**Caenorhabditis elegans rsp-1 (Probable splicing factor, arginine/serine-rich 1)**

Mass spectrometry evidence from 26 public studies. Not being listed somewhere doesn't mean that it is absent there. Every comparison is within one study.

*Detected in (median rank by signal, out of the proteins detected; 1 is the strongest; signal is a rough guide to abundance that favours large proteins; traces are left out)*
- L4 larva	no. 440 of 6000 (1 study)
- whole animal	no. 710 of 5000 (3 studies, 620 to 1100)
- whole organism	no. 760 of 3800 (7 studies, 180 to 1300)
- young adult	no. 890 of 5200 (2 studies, 470 to 1300)
- whole body	no. 960 of 5200 (6 studies, 290 to 1400)
- embryo	no. 820 of 1900 (1 study)
- gravid adult	no. 1100 of 3400 (1 study)
- gonad	no. 970 of 2500 (1 study)
- adult worm	no. 910 of 2100 (1 study)
- larva	no. 1200 of 3300 (1 study)
- dauer larva	no. 1300 of 3100 (1 study)

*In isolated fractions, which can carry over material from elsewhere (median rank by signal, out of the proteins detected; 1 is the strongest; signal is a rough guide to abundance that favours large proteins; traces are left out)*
- L4 larva, mitochondria	no. 450 of 5900 (1 study)
- whole animal, insoluble fraction	no. 1000 of 3900 (1 study)

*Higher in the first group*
- adult day 10 vs adult day 5 [single whole adult Caenorhabditis elegans worms]: 1.6-fold (n=10)
- day 6 vs day 0, wild type [insoluble protein aggregates from Caenorhabditis elegans]: 4.5-fold (n=3)
- added Sip1 vs no added chaperone [soluble fraction of lysate from non-synchronized hsp-17 deletion Caenorhabditis elegans heated at 37 °C]: 1.9-fold (n=4)
- daf-2(e1370) vs wild type, both at day 15 of adulthood [whole adult C. elegans worms]: 2.1-fold (n=4)

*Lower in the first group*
- adult day 5 vs adult day 1 [single whole adult Caenorhabditis elegans worms]: 1.7-fold (n=11)
- added Sip1 vs no added chaperone [insoluble fraction of lysate from non-synchronized hsp-17 deletion Caenorhabditis elegans heated at 37 °C]: 2.7-fold (n=4)
- day 5 vs day 1 of adulthood, wild type [whole adult C. elegans worms]: 3.1-fold (n=4)
- day 15 vs day 1 of adulthood, wild type [whole adult C. elegans worms]: 3.1-fold (n=4)

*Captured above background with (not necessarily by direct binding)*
- unmodified C RNA bait vs beads only [streptavidin bead pull-downs from gravid adult Caenorhabditis elegans lysate]: quantified only in unmodified C (n=3)
- UV-crosslinked vs non-crosslinked oligo(dT) capture, wild type [oligo(dT) pull-downs from young adult wild-type Caenorhabditis elegans worms]: 18-fold (n=2)
- UV-crosslinked vs non-crosslinked oligo(dT) capture, vhl-1(ok161) mutant [oligo(dT) pull-downs from young adult vhl-1(ok161) mutant Caenorhabditis elegans worms]: 8.5-fold (n=2)
- ENDU-2::EGFP pull-down vs control pull-down [anti-GFP immunoprecipitates from Caenorhabditis elegans animals]: quantified only in ENDU-2 IP (n=2)

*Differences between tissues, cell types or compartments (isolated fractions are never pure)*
- gonad vs intestine, single-worm tissue [Caenorhabditis elegans]: 3.8-fold higher (n=6)
- gonad vs intestine [Caenorhabditis elegans]: 8.2-fold higher (n=3)

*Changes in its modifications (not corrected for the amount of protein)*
- K146 ubiquitination (diGly remnant on lysine) (Q23121): rpn-6 RNAi vs empty-vector RNAi [whole day-5 adult Caenorhabditis elegans worms]: 2.1-fold higher (n=3)